## Calpain-2 catalytic subunit-like (LOC106589959), Salmo salar

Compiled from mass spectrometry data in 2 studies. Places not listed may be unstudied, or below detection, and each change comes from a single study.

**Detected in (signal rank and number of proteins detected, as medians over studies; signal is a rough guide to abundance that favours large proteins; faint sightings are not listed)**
skin mucus — rank 85 of 860 (1 study)
pituitary gland — rank 1400 of 9400 (1 study)
telencephalon — rank 1900 of 9700 (1 study)
optic tectum — rank 5000 of 9400 (1 study)
cerebellum — rank 5600 of 9300 (1 study)
medulla oblongata — rank 5700 of 9100 (1 study)